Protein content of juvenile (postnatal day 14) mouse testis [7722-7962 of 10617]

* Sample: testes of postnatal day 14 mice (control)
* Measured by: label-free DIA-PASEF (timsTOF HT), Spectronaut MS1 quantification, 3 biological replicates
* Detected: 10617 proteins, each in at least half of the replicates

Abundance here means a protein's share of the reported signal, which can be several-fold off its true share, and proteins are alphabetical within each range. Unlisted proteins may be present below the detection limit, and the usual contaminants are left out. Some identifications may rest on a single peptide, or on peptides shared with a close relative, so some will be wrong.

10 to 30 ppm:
Abcd1 (ATP-binding cassette sub-family D member 1); Abi3 (ABI gene family member 3); Acot11 (Acyl-coenzyme A thioesterase 11); Adarb1 (Double-stranded RNA-specific editase 1); Adhfe1 (Hydroxyacid-oxoacid transhydrogenase, mitochondrial); Amn1 (Protein AMN1 homolog); Apba1 (Amyloid-beta A4 precursor protein-binding family A member 1); Arl15 (ADP-ribosylation factor-like protein 15); Art4 (Ecto-ADP-ribosyltransferase 4); Asah2 (Neutral ceramidase); Asxl2 (Putative Polycomb group protein ASXL2); Atp6v0c (V-type proton ATPase 16 kDa proteolipid subunit c).
Axin1 (Axin-1); Bmpr1a (Bone morphogenetic protein receptor type-1A); Borcs7 (BLOC-1-related complex subunit 7); Cant1 (Soluble calcium-activated nucleotidase 1); Cby1 (Protein chibby homolog 1); Ccdc15 (Coiled-coil domain-containing protein 15); Ccn2 (CCN family member 2); Ccnb3 (G2/mitotic-specific cyclin-B3); Ccnd3 (G1/S-specific cyclin-D3); Cdc42ep2 (Cdc42 effector protein 2); Cdc42se1 (CDC42 small effector protein 1); Cep295 (Centrosomal protein of 295 kDa).
Cerk (Ceramide kinase); Cers2 (Ceramide synthase 2); Cetn1 (Centrin-1); Chac2 (Putative glutathione-specific gamma-glutamylcyclotransferase 2); Ciao2a (Cytosolic iron-sulfur assembly component 2A); Ckap2l (Cytoskeleton-associated protein 2-like); Cldnd1 (Claudin domain-containing protein 1); Clec11a (C-type lectin domain family 11 member A); Cmc2 (COX assembly mitochondrial protein 2 homolog); Cnep1r1 (Nuclear envelope phosphatase-regulatory subunit 1); Coa5 (Cytochrome c oxidase assembly factor 5); Coq4 (Ubiquinone biosynthesis protein COQ4 homolog, mitochondrial).
Coq8b (Atypical kinase COQ8B, mitochondrial); Corin (Atrial natriuretic peptide-converting enzyme); Cuzd1 (CUB and zona pellucida-like domain-containing protein 1); Cwf19l2 (CWF19-like protein 2); D3Ertd751e (UPF0462 protein C4orf33 homolog); Dap (Death-associated protein 1); Dcp2 (m7GpppN-mRNA hydrolase); Dhrs13 (Dehydrogenase/reductase SDR family member 13); Dmrtc1c2 (DMRT-like family C1c2); Dnah5 (Dynein axonemal heavy chain 5); Dok1 (Docking protein 1); Dop1a (Protein DOP1A).
Dpm3 (Dolichol-phosphate mannosyltransferase subunit 3); Drosha (Ribonuclease 3); Dus1l (tRNA-dihydrouridine(16/17) synthase [NAD(P)(+)]-like); Ebf1 (Transcription factor COE1); Eef2kmt (Protein-lysine N-methyltransferase EEF2KMT); Efcab2 (Dynein regulatory complex protein 8); Enc1 (Ectoderm-neural cortex protein 1); Enpp5 (Ectonucleotide pyrophosphatase/phosphodiesterase family member 5); Entr1 (Endosome-associated-trafficking regulator 1); Ephb4 (Ephrin type-B receptor 4); Ercc5 (DNA excision repair protein ERCC-5); Erg28 (Ergosterol biosynthetic protein 28 homolog).
Errfi1 (ERBB receptor feedback inhibitor 1); Extl3 (Exostosin-like 3); Ezh1 (Histone-lysine N-methyltransferase EZH1); Fbxo10 (F-box only protein 10); Fbxo2 (F-box only protein 2); Fbxw5 (F-box/WD repeat-containing protein 5); Fem1b (Protein fem-1 homolog B); Fgf2 (Fibroblast growth factor 2); Fsip1 (Fibrous sheath-interacting protein 1); Fstl3 (Follistatin-related protein 3); Furin (Furin); Fut10 (GDP-fucose protein O-fucosyltransferase 3).
Gabarapl1 (Gamma-aminobutyric acid receptor-associated protein-like 1); Ghdc (GH3 domain-containing protein); Glrx2 (Glutaredoxin-2, mitochondrial); Gm8113 (Predicted gene 8113); Gpatch4 (G patch domain-containing protein 4); Gstp2 (Glutathione S-transferase P 2); Gtdc1 (tRNA-queuosine alpha-mannosyltransferase); Gtpbp8 (GTP-binding protein 8); H2-L (H-2 class I histocompatibility antigen, L-D alpha chain); Hycc2 (Hyccin 2); Igfbp4 (Insulin-like growth factor-binding protein 4); Ighv1-18 (Immunoglobulin heavy variable V1-18).
Igkv2-109 (Ig kappa chain V-II region 17S29.1); Igkv8-28 (Immunoglobulin kappa variable 8-28); Iho1 (Interactor of HORMAD1 protein 1); Il17ra (Interleukin-17 receptor A); Ing5 (Inhibitor of growth protein 5); Itga7 (Integrin alpha-7); Itgbl1 (Integrin beta-like protein 1); Jak2 (Tyrosine-protein kinase JAK2); Kazald1 (Kazal-type serine protease inhibitor domain-containing protein 1); Kbtbd6 (Kelch repeat and BTB (POZ) domain-containing 6); Kiaa2013 (Uncharacterized protein KIAA2013); Klhl20 (Kelch-like protein 20).
Klhl5 (Kelch-like 5); Larp1b (La ribonucleoprotein 1B); Lcat (Phosphatidylcholine-sterol acyltransferase); Leng9 (Leukocyte receptor cluster member 9); Lgals3 (Galectin-3); Lpcat1 (Lysophosphatidylcholine acyltransferase 1); Lyrm2 (LYR motif-containing protein 2); Mageb18 (Melanoma-associated antigen B18); Magee1 (Melanoma-associated antigen E1); Mau2 (MAU2 chromatid cohesion factor homolog); Mbl2 (Mannose-binding protein C); Mdm1 (Nuclear protein MDM1).
Mea1 (Male-enhanced antigen 1); Med10 (Mediator of RNA polymerase II transcription subunit 10); Med14 (Mediator of RNA polymerase II transcription subunit 14); Med28 (Mediator of RNA polymerase II transcription subunit 28); Med31 (Mediator of RNA polymerase II transcription subunit 31); Mgat2 (Alpha-1,6-mannosyl-glycoprotein 2-beta-N-acetylglucosaminyltransferase); Mief2 (Mitochondrial dynamics protein MID49); Mpp2 (MAGUK p55 subfamily member 2); Msln (Mesothelin); Mtatp8 (ATP synthase F(0) complex subunit 8); Mtg2 (Mitochondrial ribosome-associated GTPase 2); Mtss1 (Protein MTSS 1).
Mybl1 (Myb-related protein A); Myh6 (Myosin-6); Myl4 (Myosin light chain 4); N4bp2l1 (NEDD4-binding protein 2-like 1); Nadsyn1 (Glutamine-dependent NAD(+) synthetase); Ncf4 (Neutrophil cytosol factor 4); Nefh (Neurofilament heavy polypeptide); Nme6 (Nucleoside diphosphate kinase 6); Nr3c1 (Glucocorticoid receptor); Nrp1 (Neuropilin-1); Nsd2 (Histone-lysine N-methyltransferase NSD2); Nt5m (5'(3')-deoxyribonucleotidase, mitochondrial).
Nupl2 (Nucleoporin-like 2); Ostm1 (Osteopetrosis-associated transmembrane protein 1); P01644 (Ig kappa chain V-V region HP R16.7); P4htm (Transmembrane prolyl 4-hydroxylase); Palmd (Palmdelphin); Papln (Papilin); Pard3b (Partitioning defective 3 homolog B); Parp14 (Protein mono-ADP-ribosyltransferase PARP14); Pced1b (PC-esterase domain-containing protein 1B); Pcgf2 (Polycomb group RING finger protein 2); Pde3a (cGMP-inhibited 3',5'-cyclic phosphodiesterase 3A); Pex26 (Peroxisome assembly protein 26).
Pex3 (Peroxisomal biogenesis factor 3); Pf4 (Platelet factor 4); Pgpep1 (Pyroglutamyl-peptidase 1); Phyh (Phytanoyl-CoA dioxygenase, peroxisomal); Pigx (GPI alpha-1,4-mannosyltransferase I, stabilizing subunit); Pkig (cAMP-dependent protein kinase inhibitor gamma); Pknox1 (Homeobox protein PKNOX1); Pnpla2 (Patatin-like phospholipase domain-containing protein 2); Podxl (Podocalyxin); Ppbp (Chemokine subfamily B Cys-X-Cys); Ppp2r3a (3222402P14Rik protein); Ppp2r3d (Serine/threonine-protein phosphatase 2A regulatory subunit B'' subunit delta).
Prkar1b (cAMP-dependent protein kinase type I-beta regulatory subunit); Prkd1 (Serine/threonine-protein kinase D1); Prnp (Major prion protein); Proser1 (Proline and serine-rich protein 1); Q9D9H8 (Mitochondrial protein C2orf69 homolog); Rad51ap2 (RAD51-associated protein 2); Rad54l2 (Helicase ARIP4); Rad9a (Cell cycle checkpoint control protein RAD9A); Rassf4 (Ras association domain-containing protein 4); Rbfa (Putative ribosome-binding factor A, mitochondrial); Rc3h1 (Roquin-1); Rcbtb2 (RCC1 and BTB domain-containing protein 2).
Recql5 (ATP-dependent DNA helicase Q5); Rem1 (GTP-binding protein REM 1); Rgn (Regucalcin); Rgs19 (Regulator of G-protein signaling 19); Rhox5 (Homeobox protein Rhox5); Rilpl2 (RILP-like protein 2); Rims4 (Regulating synaptic membrane exocytosis protein 4); Rnf10 (E3 ubiquitin-protein ligase RNF10); Rnf130 (E3 ubiquitin-protein ligase RNF130); Rnf187 (E3 ubiquitin-protein ligase RNF187); Rtl8c (Cxx1c protein); Rundc3b (RUN domain-containing protein 3B).
Scamp4 (Secretory carrier-associated membrane protein 4); Sdc1 (Syndecan-1); Sema5a (Semaphorin-5A); Sema6c (Semaphorin-6C); Serpinb8 (Serpin B8); Sesn2 (Sestrin-2); Sh3bp2 (SH3 domain-binding protein 2); Sh3tc2 (SH3 domain and tetratricopeptide repeat-containing protein 2); Shpk (Sedoheptulokinase); Shroom2 (Protein Shroom2); Sirt7 (NAD-dependent protein deacetylase sirtuin-7); Slc11a2 (Natural resistance-associated macrophage protein 2).
Slc12a2 (Solute carrier family 12 member 2); Snrnp48 (U11/U12 small nuclear ribonucleoprotein 48 kDa protein); Snx11 (Sorting nexin-11); Snx19 (Sorting nexin-19); Spz1 (Spermatogenic leucine zipper protein 1); Swt1 (Transcriptional protein SWT1); Tekt1 (Tektin-1); Tex19.2 (Testis-expressed protein 19.2); Tgfb2 (Transforming growth factor beta-2 proprotein); Thbs4 (Thrombospondin-4); Tle4 (Transducin-like enhancer protein 4); Tle5 (TLE family member 5).
Tmcc1 (Transmembrane and coiled-coil domains protein 1); Tmem184a (Transmembrane protein 184A); Tmem209 (Transmembrane protein 209); Tmem242 (Transmembrane protein 242); Tpcn1 (Two pore calcium channel protein 1); Tpgs2 (Tubulin polyglutamylase complex subunit 2); Traip (E3 ubiquitin-protein ligase TRAIP); Tram1 (Translocating chain-associated membrane protein 1); Trap1a (Tumor rejection antigen P815A); Trim16 (Tripartite motif-containing protein 16); Trim56 (E3 ubiquitin-protein ligase TRIM56); Trp53rka (non-specific serine/threonine protein kinase).
Ubn2 (Ubinuclein-2); Ubox5 (RING finger protein 37); Ugt1a6 (UDP-glucuronosyltransferase 1A6); Usf2 (Upstream stimulatory factor 2); Usp31 (Ubiquitin-specific peptidase 31); Vav2 (Guanine nucleotide exchange factor VAV2); Vma21 (Vacuolar ATPase assembly integral membrane protein Vma21); Wdsub1 (WD repeat, SAM and U-box domain-containing protein 1); Wt1 (Wilms tumor protein homolog); Wwtr1 (WW domain-containing transcription regulator protein 1); Xpc (DNA repair protein complementing XP-C cells homolog); Xylt1 (Xylosyltransferase 1).
Zbtb21 (Zinc finger and BTB domain-containing 21); Zbtb43 (Zinc finger and BTB domain-containing protein 43); Zbtb7a (Zinc finger and BTB domain-containing protein 7A); Zc3h10 (Zinc finger CCCH domain-containing protein 10); Zc3h7a (Zinc finger CCCH type-containing 7 A); Zfp280b (Zinc finger protein 280B); Zfp446 (Zinc finger protein 446); Zfx (Zinc finger X-chromosomal protein); Znf277 (Zinc finger protein 277); Znf513 (Zinc finger protein 513); Znf541 (Zinc finger protein 541); Znf639 (Zinc finger protein 639).
Znhit3 (Zinc finger HIT domain-containing protein 3).